Proteins co-precipitating with an ATPase-dead EIF4AI (DQAD) mutant in Trypanosoma brucei procyclic cells

EIF4AI is the trypanosome homologue of eIF4A, the DEAD-box RNA helicase that unwinds mRNA structure during translation initiation as part of eIF4F-like complexes. In mammalian eIF4A, changing the glutamate of the DEAD motif to glutamine (DQAD) abolishes ATPase and helicase activity and acts as a dominant negative on translation in vitro. In trypanosomes the same mutation impairs ATPase activity and slows growth. Procyclic parasites induced with tetracycline to express the HA-tagged mutant were lysed, and their cytoplasmic extracts were pulled down on anti-HA magnetic beads. The control was the same beads incubated with extract from the untransfected parental 29-13 line.

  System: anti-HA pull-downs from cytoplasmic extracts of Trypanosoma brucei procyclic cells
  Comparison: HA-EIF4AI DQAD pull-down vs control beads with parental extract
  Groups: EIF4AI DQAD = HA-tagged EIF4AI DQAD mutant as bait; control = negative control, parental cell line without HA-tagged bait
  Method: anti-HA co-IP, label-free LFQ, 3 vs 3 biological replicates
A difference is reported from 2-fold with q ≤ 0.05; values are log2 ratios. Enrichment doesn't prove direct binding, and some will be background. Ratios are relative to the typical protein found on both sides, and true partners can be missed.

Of 196 proteins compared, 5 were enriched.

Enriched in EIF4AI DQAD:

| Gene name | Accession | Description | Log2 fold change | Same direction in | q |
| --- | --- | --- | --- | --- | --- |
| Tb927.11.2130 | Tb927.11.2130:mRNA-p1 | proteasome regulatory non-ATP-ase subunit 3 | +1.9 | 3/3 | 0.04 |
| Tb927.7.2500 | Tb927.7.2500:mRNA-p1 | proteasome regulatory ATPase subunit 1 | +1.7 | 3/3 | 0.04 |
| Tb927.9.4680 | Tb927.9.4680:mRNA-p1 | Eukaryotic initiation factor 4A-1 | +1.5 | 3/3 | 0.04 |

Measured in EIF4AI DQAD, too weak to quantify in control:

| Gene | Protein id | Description | Replicates detected |
| --- | --- | --- | --- |
| Tb927.10.14530 | Tb927.10.14530:mRNA-p1 | 19S proteasome non-atpase subunit 8 | 3/3 |
| Tb927.11.16550 | Tb927.11.16550:mRNA-p1 | Zinc finger protein, C3H1 type-like | 3/3 |

Besides the EIF4AI bait itself, the enriched proteins include three subunits of the 19S regulatory particle of the proteasome, both ATPase and non-ATPase. Ribosomal proteins as a group were not enriched over the control beads.